ribose-5-phosphate isomerase (CG30410), Drosophila melanogaster

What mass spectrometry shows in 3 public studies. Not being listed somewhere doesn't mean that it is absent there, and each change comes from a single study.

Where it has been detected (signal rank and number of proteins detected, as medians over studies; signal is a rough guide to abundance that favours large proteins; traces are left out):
- male accessory gland  #440 of 1500 (1 study)
- whole body  #1100 of 3100 (1 study)

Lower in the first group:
- salm knockdown vs wild type — indirect flight muscles of adult Drosophila melanogaster — 1.7-fold (n=2)

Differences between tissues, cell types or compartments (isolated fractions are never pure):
- jump muscle vs flight muscle — Drosophila melanogaster — 1.8-fold lower (n=2)